**Drosophila melanogaster ATPsynF – Putative ATP synthase subunit f, mitochondrial [Q9W141]**

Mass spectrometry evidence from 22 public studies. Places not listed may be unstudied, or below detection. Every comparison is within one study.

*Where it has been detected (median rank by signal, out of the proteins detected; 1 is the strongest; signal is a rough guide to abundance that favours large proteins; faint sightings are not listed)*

- whole body; no. 25 of 3100 (3 studies, 17 to 160)
- prepupa; no. 110 of 6900 (1 study)
- flight muscle; no. 84 of 2200 (1 study)
- head; no. 150 of 4600 (4 studies, 31 to 450)
- larva; no. 170 of 5100 (2 studies, 140 to 200)
- female reproductive tract; no. 190 of 1700 (1 study)
- male accessory gland; no. 310 of 1500 (1 study)
- testis; no. 650 of 5700 (1 study)
- embryo; no. 440 of 1600 (1 study)
- midgut; no. 480 of 1400 (3 studies, 240 to 630)
- S2R+ cells; no. 2200 of 4200 (1 study)

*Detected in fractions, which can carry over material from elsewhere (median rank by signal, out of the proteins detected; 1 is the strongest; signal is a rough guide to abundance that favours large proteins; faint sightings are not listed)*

- L2-4 cells, membranes; no. 110 of 3900 (1 study)
- L2-4 cells, final pellet; no. 130 of 3300 (1 study)
- Kc167 cells, nucleus; no. 160 of 3600 (1 study)
- brain, mitochondria; no. 190 of 2000 (1 study)
- L2-4 cells, soluble nuclear extract; no. 310 of 3800 (1 study)
- S2 cells, lipid droplets; no. 700 of 4100 (1 study)
- L2-4 cells, cytoplasm; no. 670 of 3300 (1 study)
- embryo, nucleus; no. 920 of 3600 (1 study)

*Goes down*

- 0 h RPF vs -4 h RPF [midguts of w1118 Drosophila melanogaster animals]: 1.7× (n=4)

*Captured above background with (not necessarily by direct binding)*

- 5' triphosphate dsRNA vs 5' hydroxyl dsRNA [nucleic acid affinity pull-downs from lysates of whole Drosophila melanogaster flies]: 8.4× (n=3)